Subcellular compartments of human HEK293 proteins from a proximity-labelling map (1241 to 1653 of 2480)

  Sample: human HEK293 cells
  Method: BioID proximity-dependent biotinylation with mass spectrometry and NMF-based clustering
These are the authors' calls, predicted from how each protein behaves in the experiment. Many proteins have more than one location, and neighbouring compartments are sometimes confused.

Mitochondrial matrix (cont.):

| gene | protein name | note |
| --- | --- | --- |
| ALDH1L2 | Mitochondrial 10-formyltetrahydrofolate dehydrogenase |  |
| ALDH2 | Aldehyde dehydrogenase, mitochondrial |  |
| ALDH7A1 | Alpha-aminoadipic semialdehyde dehydrogenase |  |
| ALDH9A1 | 4-trimethylaminobutyraldehyde dehydrogenase | UniProt's location: cytoplasm and cytosol |
| ANGEL2 | Protein angel homolog 2 |  |
| ARL2 | ADP-ribosylation factor-like protein 2 |  |
| ATP5F1A | ATP synthase F(1) complex subunit alpha, mitochondrial |  |
| ATP5F1B | ATP synthase F(1) complex subunit beta, mitochondrial |  |
| ATP5F1C | ATP synthase F(1) complex subunit gamma, mitochondrial |  |
| ATP5IF1 | ATPase inhibitor, mitochondrial |  |
| ATP5PB | ATP synthase peripheral stalk subunit b, mitochondrial |  |
| ATP5PF | ATP synthase peripheral stalk subunit F6, mitochondrial |  |
| ATPAF1 | ATP synthase mitochondrial F1 complex assembly factor 1 |  |
| B4DEF8 | Large ribosomal subunit protein mL45 |  |
| B4DJ38 | Pentatricopeptide repeat-containing protein 1, mitochondrial |  |
| B4DU42 | FAST kinase domain-containing protein 4 |  |
| BCKDHA | 2-oxoisovalerate dehydrogenase subunit alpha, mitochondrial |  |
| BCKDK | Branched-chain alpha-ketoacid dehydrogenase kinase |  |
| BCS1L | Mitochondrial chaperone BCS1 |  |
| C1QBP | Complement component 1 Q subcomponent-binding protein, mitochondrial |  |
| C8orf82 | UPF0598 protein C8orf82 |  |
| CABYR | Calcium-binding tyrosine phosphorylation-regulated protein | UniProt's location: cytoplasm and cytoskeleton |
| CARS2 | Probable cysteine--tRNA ligase, mitochondrial |  |
| CDK5RAP1 | Mitochondrial tRNA methylthiotransferase CDK5RAP1 |  |
| CLPP | ATP-dependent Clp protease proteolytic subunit, mitochondrial |  |
| CLPX | ATP-dependent clpX-like chaperone, mitochondrial |  |
| CLUH | Clustered mitochondria protein homolog |  |
| COQ3 | Ubiquinone biosynthesis O-methyltransferase, mitochondrial |  |
| COQ5 | 2-methoxy-6-polyprenyl-1,4-benzoquinol methylase, mitochondrial |  |
| COQ6 | Ubiquinone biosynthesis monooxygenase COQ6, mitochondrial |  |
| COQ8A | Atypical kinase COQ8A, mitochondrial |  |
| COX5B | Cytochrome c oxidase subunit 5B, mitochondrial |  |
| CRAT | Carnitine O-acetyltransferase |  |
| DARS2 | Aspartate--tRNA ligase, mitochondrial |  |
| DBT | Lipoamide acyltransferase component of branched-chain alpha-keto acid dehydrogenase complex, mitochondrial |  |
| DCXR | L-xylulose reductase | UniProt's location: membrane |
| DDX28 | Probable ATP-dependent RNA helicase DDX28 |  |
| DHRS4 | Dehydrogenase/reductase SDR family member 4 | UniProt's location: peroxisome and nucleus |
| DHTKD1 | 2-oxoadipate dehydrogenase complex component E1 |  |
| DHX30 | ATP-dependent RNA helicase DHX30 |  |
| DLAT | Dihydrolipoyllysine-residue acetyltransferase component of pyruvate dehydrogenase complex, mitochondrial |  |
| DLD | Dihydrolipoyl dehydrogenase, mitochondrial |  |
| DLST | Dihydrolipoyllysine-residue succinyltransferase component of 2-oxoglutarate dehydrogenase complex, mitochondrial |  |
| DNAJA3 | DnaJ homolog subfamily A member 3, mitochondrial |  |
| DNAJC30 | DnaJ homolog subfamily C member 30, mitochondrial |  |
| EARS2 | Nondiscriminating glutamyl-tRNA synthetase EARS2, mitochondrial |  |
| ECH1 | Delta(3,5)-Delta(2,4)-dienoyl-CoA isomerase, mitochondrial |  |
| ECHS1 | Enoyl-CoA hydratase, mitochondrial |  |
| ECI2 | Enoyl-CoA delta isomerase 2 |  |
| ECSIT | Evolutionarily conserved signaling intermediate in Toll pathway, mitochondrial |  |
| ELAC2 | Zinc phosphodiesterase ELAC protein 2 |  |
| ERAL1 | GTPase Era, mitochondrial |  |
| ETFA | Electron transfer flavoprotein subunit alpha, mitochondrial |  |
| ETFB | Electron transfer flavoprotein subunit beta |  |
| ETFRF1 | Electron transfer flavoprotein regulatory factor 1 |  |
| FASTKD1 | FAST kinase domain-containing protein 1, mitochondrial |  |
| FASTKD2 | FAST kinase domain-containing protein 2, mitochondrial |  |
| FASTKD3 | FAST kinase domain-containing protein 3, mitochondrial |  |
| FASTKD5 | FAST kinase domain-containing protein 5, mitochondrial |  |
| FDX1 | Adrenodoxin, mitochondrial |  |
| FDXR | NADPH:adrenodoxin oxidoreductase, mitochondrial |  |
| FECH | Ferrochelatase, mitochondrial |  |
| FLAD1 | FAD synthase |  |
| FOXRED1 | FAD-dependent oxidoreductase domain-containing protein 1 |  |
| GARS1 | Glycine--tRNA ligase |  |
| GATB | Glutamyl-tRNA(Gln) amidotransferase subunit B, mitochondrial |  |
| GATD3 | Glutamine amidotransferase-like class 1 domain-containing protein 3, mitochondrial |  |
| GCDH | Glutaryl-CoA dehydrogenase, mitochondrial |  |
| GFM1 | Elongation factor G, mitochondrial |  |
| GFM2 | Ribosome-releasing factor 2, mitochondrial |  |
| GLRX5 | Glutaredoxin-related protein 5, mitochondrial |  |
| GLS | Glutaminase kidney isoform, mitochondrial |  |
| GLUD1 | Glutamate dehydrogenase 1, mitochondrial |  |
| GRPEL1 | GrpE protein homolog 1, mitochondrial |  |
| GRSF1 | G-rich sequence factor 1 |  |
| GSTK1 | Glutathione S-transferase kappa 1 | UniProt's location: peroxisome |
| GTPBP10 | GTP-binding protein 10 | UniProt's location: nucleus and nucleolus |
| GTPBP3 | 5-taurinomethyluridine-[tRNA] synthase subunit GTPB3, mitochondrial |  |
| GTPBP6 | Putative GTP-binding protein 6 |  |
| GUF1 | Translation factor GUF1, mitochondrial |  |
| HADH | Hydroxyacyl-coenzyme A dehydrogenase, mitochondrial |  |
| HADHA | Trifunctional enzyme subunit alpha, mitochondrial |  |
| HARS2 | Histidine--tRNA ligase, mitochondrial |  |
| HDHD5 | Haloacid dehalogenase-like hydrolase domain-containing 5 |  |
| HIBCH | 3-hydroxyisobutyryl-CoA hydrolase, mitochondrial |  |
| HINT2 | Adenosine 5'-monophosphoramidase HINT2 |  |
| HSD17B10 | 3-hydroxyacyl-CoA dehydrogenase type-2 |  |
| HSDL2 | Hydroxysteroid dehydrogenase-like protein 2 |  |
| HSPA9 | Stress-70 protein, mitochondrial |  |
| HSPD1 | 60 kDa heat shock protein, mitochondrial |  |
| HSPE1 | 10 kDa heat shock protein, mitochondrial |  |
| IARS2 | Isoleucine--tRNA ligase, mitochondrial |  |
| IBA57 | Iron-sulfur cluster assembly factor IBA57, mitochondrial |  |
| IDH2 | Isocitrate dehydrogenase [NADP], mitochondrial |  |
| IDH3B | Isocitrate dehydrogenase [NAD] subunit, mitochondrial |  |
| ISCU | Iron-sulfur cluster assembly enzyme ISCU |  |
| KARS1 | Lysine--tRNA ligase |  |
| KGD4 | Alpha-ketoglutarate dehydrogenase component 4 |  |
| LARS2 | Leucine--tRNA ligase, mitochondrial |  |
| LETM1 | Mitochondrial proton/calcium exchanger protein |  |
| LIAS | Lipoyl synthase, mitochondrial |  |
| LONP1 | Lon protease homolog, mitochondrial |  |
| LRPPRC | Leucine-rich PPR motif-containing protein, mitochondrial |  |
| LYPLAL1 | Lysophospholipase-like protein 1 | UniProt's location: cytoplasm and cytosol |
| LYRM2 | LYR motif-containing protein 2 |  |
| LYRM4 | LYR motif containing 4 |  |
| LYRM7 | Complex III assembly factor LYRM7 |  |
| MDH2 | Malate dehydrogenase, mitochondrial |  |
| ME2 | NAD-dependent malic enzyme, mitochondrial |  |
| METTL15 | 12S rRNA N(4)-cytidine methyltransferase METTL15 |  |
| MGME1 | Mitochondrial genome maintenance exonuclease 1 |  |
| MMAB | Corrinoid adenosyltransferase MMAB |  |
| MMUT | Methylmalonyl-CoA mutase, mitochondrial |  |
| MRM3 | rRNA methyltransferase 3, mitochondrial |  |
| MRPL10 | Large ribosomal subunit protein uL10m |  |
| MRPL12 | Large ribosomal subunit protein bL12m |  |
| MRPL16 | Large ribosomal subunit protein uL16m |  |
| MRPL19 | Large ribosomal subunit protein bL19m |  |
| MRPL20 | Large ribosomal subunit protein bL20m |  |
| MRPL21 | Large ribosomal subunit protein bL21m |  |
| MRPL22 | Large ribosomal subunit protein uL22m |  |
| MRPL24 | Large ribosomal subunit protein uL24m |  |
| MRPL37 | Large ribosomal subunit protein mL37 |  |
| MRPL40 | Large ribosomal subunit protein mL40 |  |
| MRPL41 | Large ribosomal subunit protein mL41 |  |
| MRPL42 | Large ribosomal subunit protein mL42 |  |
| MRPL44 | Large ribosomal subunit protein mL44 |  |
| MRPL46 | Large ribosomal subunit protein mL46 |  |
| MRPL48 | Large ribosomal subunit protein mL48 |  |
| MRPL50 | Large ribosomal subunit protein mL50 |  |
| MRPL55 | Large ribosomal subunit protein mL55 |  |
| MRPL58 | Large ribosomal subunit protein mL62 |  |
| MRPS11 | Small ribosomal subunit protein uS11m |  |
| MRPS14 | Small ribosomal subunit protein uS14m |  |
| MRPS15 | Small ribosomal subunit protein uS15m |  |
| MRPS16 | Small ribosomal subunit protein bS16m |  |
| MRPS17 | Small ribosomal subunit protein uS17m |  |
| MRPS18B | Small ribosomal subunit protein mS40 |  |
| MRPS2 | Small ribosomal subunit protein uS2m |  |
| MRPS22 | Small ribosomal subunit protein mS22 |  |
| MRPS23 | Small ribosomal subunit protein mS23 |  |
| MRPS24 | Small ribosomal subunit protein uS3m |  |
| MRPS25 | Small ribosomal subunit protein mS25 |  |
| MRPS26 | Small ribosomal subunit protein mS26 |  |
| MRPS27 | Small ribosomal subunit protein mS27 |  |
| MRPS28 | Small ribosomal subunit protein bS1m |  |
| MRPS31 | Small ribosomal subunit protein mS31 |  |
| MRPS34 | Small ribosomal subunit protein mS34 |  |
| MRPS35 | Small ribosomal subunit protein mS35 |  |
| MRPS5 | Small ribosomal subunit protein uS5m |  |
| MRPS6 | Small ribosomal subunit protein bS6m |  |
| MRPS7 | Small ribosomal subunit protein uS7m |  |
| MRPS9 | Small ribosomal subunit protein uS9m |  |
| MRRF | Ribosome-recycling factor, mitochondrial |  |
| MTERF3 | Transcription termination factor 3, mitochondrial |  |
| MTHFD1L | Monofunctional C1-tetrahydrofolate synthase, mitochondrial |  |
| MTHFD2 | Bifunctional methylenetetrahydrofolate dehydrogenase/cyclohydrolase, mitochondrial |  |
| MTIF2 | Translation initiation factor IF-2, mitochondrial |  |
| MTNAP1 | Mitochondrial nucleoid-associated protein 1 |  |
| MTO1 | 5-taurinomethyluridine-[tRNA] synthase subunit MTO1, mitochondrial |  |
| MTPAP | Poly(A) RNA polymerase, mitochondrial |  |
| MTRES1 | Mitochondrial transcription rescue factor 1 |  |
| MTRF1L | Peptide chain release factor 1-like, mitochondrial |  |
| NAA35 | N-alpha-acetyltransferase 35, NatC auxiliary subunit | UniProt's location: cytoplasm |
| NARS2 | Asparaginyl-tRNA synthetase |  |
| NDUFA10 | NADH dehydrogenase [ubiquinone] 1 alpha subcomplex subunit 10, mitochondrial |  |
| NDUFA12 | NADH dehydrogenase [ubiquinone] 1 alpha subcomplex subunit 12 |  |
| NDUFA6 | NADH dehydrogenase [ubiquinone] 1 alpha subcomplex subunit 6 |  |
| NDUFAF1 | Complex I intermediate-associated protein 30, mitochondrial |  |
| NDUFAF2 | NADH dehydrogenase [ubiquinone] 1 alpha subcomplex assembly factor 2 |  |
| NDUFAF4 | NADH dehydrogenase [ubiquinone] 1 alpha subcomplex assembly factor 4 |  |
| NDUFAF5 | Arginine-hydroxylase NDUFAF5, mitochondrial |  |
| NDUFAF7 | Protein arginine methyltransferase NDUFAF7, mitochondrial |  |
| NDUFS1 | NADH-ubiquinone oxidoreductase 75 kDa subunit, mitochondrial |  |
| NDUFS2 | NADH dehydrogenase [ubiquinone] iron-sulfur protein 2, mitochondrial |  |
| NDUFS3 | NADH dehydrogenase [ubiquinone] iron-sulfur protein 3, mitochondrial |  |
| NDUFS6 | NADH dehydrogenase [ubiquinone] iron-sulfur protein 6, mitochondrial |  |
| NDUFS7 | NADH dehydrogenase [ubiquinone] iron-sulfur protein 7, mitochondrial |  |
| NDUFV2 | NADH dehydrogenase [ubiquinone] flavoprotein 2, mitochondrial |  |
| NDUFV3 | NADH dehydrogenase [ubiquinone] flavoprotein 3, mitochondrial |  |
| NFS1 | Cysteine desulfurase |  |
| NFU1 | NFU1 iron-sulfur cluster scaffold homolog, mitochondrial |  |
| NGRN | Neugrin |  |
| NIPSNAP1 | Protein NipSnap homolog 1 |  |
| NME4 | Nucleoside diphosphate kinase, mitochondrial |  |
| NNT | NAD(P) transhydrogenase, mitochondrial |  |
| NOA1 | Nitric oxide-associated protein 1 |  |
| NT5DC2 | 5'-nucleotidase domain-containing protein 2 | UniProt's location: cytoplasm |
| NUBPL | Iron-sulfur cluster transfer protein NUBPL |  |
| NUDT19 | Acyl-coenzyme A diphosphatase NUDT19 | UniProt's location: peroxisome |
| NUDT8 | Mitochondrial coenzyme A diphosphatase NUDT8 |  |
| OAT | Ornithine aminotransferase, mitochondrial |  |
| OGA | Protein O-GlcNAcase | UniProt's location: nucleus and cytoplasm |
| OGDH | 2-oxoglutarate dehydrogenase complex component E1 |  |
| OXA1L | Mitochondrial inner membrane protein OXA1L |  |
| OXCT1 | Succinyl-CoA:3-ketoacid coenzyme A transferase 1, mitochondrial |  |
| OXSM | 3-oxoacyl-[acyl-carrier-protein] synthase, mitochondrial |  |
| PAM16 | Coronin |  |
| PCK2 | Phosphoenolpyruvate carboxykinase [GTP], mitochondrial |  |
| PDE12 | 2',5'-phosphodiesterase 12 |  |
| PDHA1 | Pyruvate dehydrogenase E1 component subunit alpha, somatic form, mitochondrial |  |
| PDHB | Pyruvate dehydrogenase E1 component subunit beta, mitochondrial |  |
| PDHX | Pyruvate dehydrogenase protein X component, mitochondrial |  |
| PDK1 | [Pyruvate dehydrogenase (acetyl-transferring)] kinase isozyme 1, mitochondrial |  |
| PDK2 | [Pyruvate dehydrogenase (acetyl-transferring)] kinase isozyme 2, mitochondrial |  |
| PDK3 | [Pyruvate dehydrogenase (acetyl-transferring)] kinase isozyme 3, mitochondrial |  |
| PDP1 | [Pyruvate dehydrogenase [acetyl-transferring]]-phosphatase 1, mitochondrial |  |
| PDPR | Pyruvate dehydrogenase phosphatase regulatory subunit, mitochondrial |  |
| PDSS1 | All trans-polyprenyl-diphosphate synthase PDSS1 |  |
| PITRM1 | Presequence protease, mitochondrial |  |
| PMPCA | Mitochondrial-processing peptidase subunit alpha |  |
| PNPLA8 | Calcium-independent phospholipase A2-gamma |  |
| PNPT1 | Polyribonucleotide nucleotidyltransferase 1, mitochondrial |  |
| POLDIP2 | Polymerase delta-interacting protein 2 |  |
| POLG | DNA polymerase subunit gamma-1 |  |
| POLRMT | DNA-directed RNA polymerase, mitochondrial |  |
| PPA2 | Inorganic pyrophosphatase 2, mitochondrial |  |
| PPIF | Peptidyl-prolyl cis-trans isomerase F, mitochondrial |  |
| PRDX3 | Thioredoxin-dependent peroxide reductase, mitochondrial |  |
| PREPL | Prolyl endopeptidase-like | UniProt's location: cytoplasm and cytosol |
| PRORP | Mitochondrial ribonuclease P catalytic subunit |  |
| PTCD3 | Small ribosomal subunit protein mS39 |  |
| PTPMT1 | Phosphatidylglycerophosphatase and protein-tyrosine phosphatase 1 |  |
| PUS1 | Pseudouridylate synthase 1 homolog |  |
| PYCR1 | Pyrroline-5-carboxylate reductase 1, mitochondrial |  |
| PYCR2 | Pyrroline-5-carboxylate reductase 2 |  |
| QRSL1 | Glutamyl-tRNA(Gln) amidotransferase subunit A, mitochondrial |  |
| QTRT2 | Queuine tRNA-ribosyltransferase accessory subunit 2 |  |
| RARS2 | Probable arginine--tRNA ligase, mitochondrial |  |
| RBFA | Putative ribosome-binding factor A, mitochondrial |  |
| RPUSD4 | Pseudouridylate synthase RPUSD4, mitochondrial |  |
| RTN4IP1 | NAD(P)H oxidoreductase RTN4IP1, mitochondrial |  |
| SDHA | Succinate dehydrogenase [ubiquinone] flavoprotein subunit, mitochondrial |  |
| SDHAF3 | Succinate dehydrogenase assembly factor 3, mitochondrial |  |
| SDHB | Succinate dehydrogenase [ubiquinone] iron-sulfur subunit, mitochondrial |  |
| SHC1 | SHC-transforming protein 1 |  |
| SHMT2 | Serine hydroxymethyltransferase, mitochondrial |  |
| SIRT3 | NAD-dependent protein deacetylase sirtuin-3, mitochondrial |  |
| SLC25A5 | ADP/ATP translocase 2 |  |
| SLC25A6 | ADP/ATP translocase 3 |  |
| SLC30A9 | Proton-coupled zinc antiporter SLC30A9, mitochondrial |  |
| SPATA20 | Spermatogenesis-associated protein 20 | UniProt's location: secreted |
| SPRYD4 | SPRY domain-containing protein 4 |  |
| SSBP1 | Single-stranded DNA-binding protein, mitochondrial |  |
| STOML2 | Stomatin-like protein 2, mitochondrial |  |
| SUCLA2 | Succinate--CoA ligase [ADP-forming] subunit beta, mitochondrial |  |
| SUCLG2 | Succinate--CoA ligase [GDP-forming] subunit beta, mitochondrial |  |
| SUPV3L1 | ATP-dependent RNA helicase SUPV3L1, mitochondrial |  |
| TACO1 | Translational activator of cytochrome c oxidase 1 |  |
| TARS2 | Threonine--tRNA ligase, mitochondrial |  |
| TCAIM | T-cell activation inhibitor, mitochondrial |  |
| TEFM | Transcription elongation factor, mitochondrial |  |
| TFAM | Transcription factor A, mitochondrial |  |
| TFB2M | Dimethyladenosine transferase 2, mitochondrial |  |
| THEM4 | Acyl-coenzyme A thioesterase THEM4 |  |
| THG1L | Probable tRNA(His) guanylyltransferase |  |
| THNSL1 | Threonine synthase-like 1 |  |
| TIMM44 | Mitochondrial import inner membrane translocase subunit TIM44 |  |
| TMLHE | Trimethyllysine dioxygenase, mitochondrial |  |
| TOP3A | DNA topoisomerase 3-alpha |  |
| TRAP1 | Heat shock protein 75 kDa, mitochondrial |  |
| TRIT1 | tRNA dimethylallyltransferase |  |
| TRMT1 | tRNA (guanine(26)-N(2))-dimethyltransferase |  |
| TRMT10C | tRNA methyltransferase 10 homolog C |  |
| TRMT11 | tRNA (guanine(10)-N(2))-methyltransferase TRMT11 | UniProt's location: cytoplasm |
| TRMT2B | tRNA (uracil-5-)-methyltransferase homolog B |  |
| TRMT5 | tRNA (guanine(37)-N(1))-methyltransferase |  |
| TRMT61B | tRNA (adenine(58)-N(1))-methyltransferase, mitochondrial |  |
| TSFM | Elongation factor Ts, mitochondrial |  |
| TWNK | Twinkle mtDNA helicase |  |
| UQCC1 | Ubiquinol-cytochrome c reductase complex assembly factor 1 |  |
| UQCRB | Cytochrome b-c1 complex subunit 7 |  |
| UQCRFS1 | Cytochrome b-c1 complex subunit Rieske, mitochondrial |  |
| VARS2 | Valine--tRNA ligase, mitochondrial |  |
| VWA8 | von Willebrand factor A domain-containing protein 8 |  |
| WARS2 | Tryptophan--tRNA ligase, mitochondrial |  |
| YARS2 | Tyrosine--tRNA ligase, mitochondrial |  |

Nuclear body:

| gene | protein name | note |
| --- | --- | --- |
| ACIN1 | Apoptotic chromatin condensation inducer in the nucleus |  |
| AFF4 | AF4/FMR2 family member 4 |  |
| AKAP17A | A-kinase anchor protein 17A |  |
| AKAP8 | A-kinase anchor protein 8 |  |
| API5 | Apoptosis inhibitor 5 |  |
| AQR | RNA helicase aquarius |  |
| ARID1A | AT-rich interactive domain-containing protein 1A |  |
| ARID1B | AT-rich interactive domain-containing protein 1B |  |
| ARID5B | AT-rich interactive domain-containing protein 5B |  |
| ARK2N | Protein ARK2N |  |
| BCLAF1 | Bcl-2-associated transcription factor 1 |  |
| BRCA1 | Breast cancer type 1 susceptibility protein |  |
| BRD4 | Bromodomain-containing protein 4 |  |
| BRIP1 | Fanconi anemia group J protein |  |
| BUD13 | BUD13 homolog |  |
| C9orf78 | Splicing factor C9orf78 |  |
| CAAP1 | Caspase activity and apoptosis inhibitor 1 |  |
| CABIN1 | Calcineurin-binding protein cabin-1 |  |
| CACTIN | Splicing factor Cactin |  |
| CACUL1 | CDK2-associated and cullin domain-containing protein 1 |  |
| CCAR1 | Cell division cycle and apoptosis regulator protein 1 | UniProt's location: cytoplasm and perinuclear region |
| CCAR2 | Cell cycle and apoptosis regulator protein 2 |  |
| CCDC12 | Coiled-coil domain containing 12 |  |
| CCNK | Cyclin-K |  |
| CCNT1 | Cyclin-T1 |  |
| CDAN1 | Codanin-1 |  |
| CDC5L | Cell division cycle 5-like protein |  |
| CDK11A | Cyclin-dependent kinase 11A |  |
| CDK12 | Cyclin-dependent kinase 12 |  |
| CDK13 | Cyclin-dependent kinase 13 |  |
| CDKN2AIP | CDKN2A-interacting protein |  |
| CELF1 | CUGBP Elav-like family member 1 |  |
| CELF2 | CUGBP Elav-like family member 2 |  |
| CHERP | Calcium homeostasis endoplasmic reticulum protein | UniProt's location: cytoplasm and perinuclear region |
| CLASRP | CLK4-associating serine/arginine rich protein |  |
| CLSPN | Claspin |  |
| CPSF6 | Cleavage and polyadenylation specificity factor subunit 6 |  |
| CPSF7 | Cleavage and polyadenylation specificity factor subunit 7 |  |
| CRNKL1 | Crooked neck-like protein 1 |  |
| CSTF2 | Cleavage stimulation factor subunit 2 |  |
| CWC15 | Spliceosome-associated protein CWC15 homolog |  |
| CWC22 | Pre-mRNA-splicing factor CWC22 homolog |  |
| CWC25 | Pre-mRNA-splicing factor CWC25 homolog |  |
| CWC27 | Spliceosome-associated protein CWC27 homolog |  |
| CWF19L2 | CWF19-like protein 2 |  |
| DAZAP1 | DAZ-associated protein 1 |  |
| DDX39A | ATP-dependent RNA helicase DDX39A |  |
| DDX39B | Spliceosome RNA helicase DDX39B |  |
| DDX41 | Probable ATP-dependent RNA helicase DDX41 |  |
| DDX42 | ATP-dependent RNA helicase DDX42 |  |
| DDX46 | Probable ATP-dependent RNA helicase DDX46 |  |
| DDX5 | Probable ATP-dependent RNA helicase DDX5 |  |
| DDX59 | Probable ATP-dependent RNA helicase DDX59 |  |
| DGCR8 | Microprocessor complex subunit DGCR8 |  |
| DHX16 | Pre-mRNA-splicing factor ATP-dependent RNA helicase DHX16 |  |
| DHX38 | Pre-mRNA-splicing factor ATP-dependent RNA helicase PRP16 |  |
| DHX8 | ATP-dependent RNA helicase DHX8 |  |
| DHX9 | ATP-dependent RNA helicase A |  |
| DIDO1 | Death-inducer obliterator 1 |  |
| DROSHA | Ribonuclease 3 |  |
| EMSY | BRCA2-interacting transcriptional repressor EMSY |  |
| EP400 | E1A-binding protein p400 |  |
| EPAS1 | Endothelial PAS domain-containing protein 1 |  |
| ERH | Enhancer of rudimentary homolog |  |
| EWSR1 | RNA-binding protein EWS |  |
| FIP1L1 | Pre-mRNA 3'-end-processing factor FIP1 |  |
| FNBP4 | Formin-binding protein 4 |  |
| FUBP1 | Far upstream element-binding protein 1 |  |
| FUS | RNA-binding protein FUS |  |
| GCFC2 | Intron Large complex component GCFC2 |  |
| GPATCH8 | G patch domain-containing protein 8 |  |
| GTF2A1 | Transcription initiation factor IIA subunit 1 |  |
| HCFC1 | Host cell factor 1 |  |
| HIRA | Protein HIRA |  |
| HNRNPA0 | Heterogeneous nuclear ribonucleoprotein A0 |  |
| HNRNPA1L2 | Heterogeneous nuclear ribonucleoprotein A1-like 2 |  |
| HNRNPA2B1 | Heterogeneous nuclear ribonucleoproteins A2/B1 |  |
| HNRNPA3 | Heterogeneous nuclear ribonucleoprotein A3 |  |
| HNRNPAB | Heterogeneous nuclear ribonucleoprotein A/B |  |
| HNRNPC | Heterogeneous nuclear ribonucleoproteins C1/C2 |  |
| HNRNPCL1 | Heterogeneous nuclear ribonucleoprotein C-like 1 |  |
| HNRNPD | Heterogeneous nuclear ribonucleoprotein D0 |  |
| HNRNPDL | Heterogeneous nuclear ribonucleoprotein D-like |  |
| HNRNPF | Heterogeneous nuclear ribonucleoprotein F |  |
| HNRNPH1 | Heterogeneous nuclear ribonucleoprotein H |  |
| HNRNPH2 | Heterogeneous nuclear ribonucleoprotein H2 |  |
| HNRNPH3 | Heterogeneous nuclear ribonucleoprotein H3 |  |
| HNRNPK | Heterogeneous nuclear ribonucleoprotein K |  |
| HNRNPL | Heterogeneous nuclear ribonucleoprotein L |  |
| HNRNPM | Heterogeneous nuclear ribonucleoprotein M |  |
| HNRNPU | Heterogeneous nuclear ribonucleoprotein U |  |
| HNRNPUL1 | Heterogeneous nuclear ribonucleoprotein U-like protein 1 |  |
| HNRPR | HNRPR protein |  |
| HTATSF1 | 17S U2 SnRNP complex component HTATSF1 |  |
| IK | Protein Red |  |
| ILF3 | Interleukin enhancer-binding factor 3 |  |
| INTS4 | Integrator complex subunit 4 |  |
| IRF2BP2 | Interferon regulatory factor 2-binding protein 2 |  |
| IWS1 | Protein IWS1 homolog |  |
| JMJD1C | Probable JmjC domain-containing histone demethylation protein 2C |  |
| JMJD6 | Bifunctional arginine demethylase and lysyl-hydroxylase JMJD6 |  |
| KDM3B | Lysine-specific demethylase 3B |  |
| KHDRBS1 | KH domain-containing, RNA-binding, signal transduction-associated protein 1 |  |
| KHSRP | Far upstream element-binding protein 2 |  |
| LUC7L3 | Luc7-like protein 3 |  |
| MATR3 | Matrin-3 |  |
| MBNL1 | Muscleblind-like protein 1 |  |
| MED1 | Mediator of RNA polymerase II transcription subunit 1 |  |
| MED27 | Mediator of RNA polymerase II transcription subunit 27 |  |
| MEPCE | 7SK snRNA methylphosphate capping enzyme |  |
| MFAP1 | Microfibrillar-associated protein 1 |  |
| MMS22L | Protein MMS22-like |  |
| MMTAG2 | Multiple myeloma tumor-associated protein 2 |  |
| MYEF2 | Myelin expression factor 2 |  |
| NCBP3 | Nuclear cap-binding protein subunit 3 |  |
| NCOA2 | Nuclear receptor coactivator 2 |  |
| NCOA5 | Nuclear receptor coactivator 5 |  |
| NCOA6 | Nuclear receptor coactivator 6 |  |
| NCOR1 | Nuclear receptor corepressor 1 |  |
| NELFA | Negative elongation factor A |  |
| NELFE | Negative elongation factor E |  |
| NKAP | NF-kappa-B-activating protein |  |
| NKAPD1 | Uncharacterized protein NKAPD1 |  |
| NKTR | NK-tumor recognition protein | UniProt's location: cell membrane |
| NONO | Non-POU domain-containing octamer-binding protein |  |
| NPAT | Protein NPAT |  |
| NSRP1 | Nuclear speckle splicing regulatory protein 1 |  |
| NUDCD1 | NudC domain-containing protein 1 |  |
| NUDT21 | Cleavage and polyadenylation specificity factor subunit 5 |  |
| PAF1 | RNA polymerase II-associated factor 1 homolog |  |
| PAXBP1 | PAX3- and PAX7-binding protein 1 |  |
| PCF11 | Pre-mRNA cleavage complex 2 protein Pcf11 |  |
| PHF3 | PHD finger protein 3 |  |
| PHRF1 | PHD and RING finger domain-containing protein 1 |  |
| PLRG1 | Pleiotropic regulator 1 |  |
| PMS2 | Mismatch repair endonuclease PMS2 |  |